== Mouse kidney cells with and without Ift88: polar metabolite changes (HILIC, negative ion mode) ==

Loss of Ift88, an intraflagellar transport protein, prevents assembly of the primary cilium. Cultured mouse kidney cells lacking Ift88 were compared with knockout cells rescued by re-expressing wild-type Ift88. Polycystic kidney disease, a disorder of cilia, is associated with altered energy metabolism, including greater reliance on glycolysis.

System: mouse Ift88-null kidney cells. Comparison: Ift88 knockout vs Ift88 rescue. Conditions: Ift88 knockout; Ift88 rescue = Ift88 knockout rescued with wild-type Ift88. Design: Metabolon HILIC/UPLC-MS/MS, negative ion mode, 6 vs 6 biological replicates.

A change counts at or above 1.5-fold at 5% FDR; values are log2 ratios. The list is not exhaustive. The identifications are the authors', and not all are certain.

Of 71 compounds tested, 11 were higher and 11 lower in “Ift88 knockout” than in “Ift88 rescue”.

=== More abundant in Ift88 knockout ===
Phosphocreatine	+3.2, 6/6 agree
Succinic acid	+1.3, 6/6 agree
3-Methyl-2-oxobutanoic acid	+1.3, 6/6 agree
CDP-ethanolamine	+1.3, 6/6 agree
UDP-N-acetylglucosamine or UDP-N-acetylgalactosamine	+1.1, 6/6 agree
Mannitol or Sorbitol	+0.9, 6/6 agree
Pyruvic acid	+0.9, 6/6 agree
Orotidine	+0.7, 6/6 agree
UDP-glucose	+0.7, 6/6 agree
CDP-choline	+0.7, 6/6 agree
Ribonic acid	+0.6, 6/6 agree

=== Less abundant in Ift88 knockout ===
Glucose	-2.9, 6/6 agree
PG 18:1_18:1	-1.7, 6/6 agree
Mannose	-1.3, 6/6 agree
N-Acetylglucosamine 6-phosphate	-1.2, 6/6 agree
Glucuronic acid	-1.2, 6/6 agree
Ribose	-1.2, 6/6 agree
N-Acetylglucosamine 1-phosphate	-1.1, 6/6 agree
Methylmalonic acid	-1.0, 6/6 agree
Fructose	-0.9, 6/6 agree
alpha-Ketoglutaramate (tentative)	-0.7, 6/6 agree
LPC 16:1 (tentative)	-0.6, 6/6 agree

Without Ift88, glucose, mannose and fructose are lower while pyruvate, succinate and especially phosphocreatine are higher. UDP-glucose and UDP-N-acetylhexosamine rise while N-acetylglucosamine 1- and 6-phosphate fall, pointing to a shift in nucleotide-sugar metabolism. Free sugars in cell pellets can partly reflect residual medium, and the knockout and rescued cells are separately maintained lines.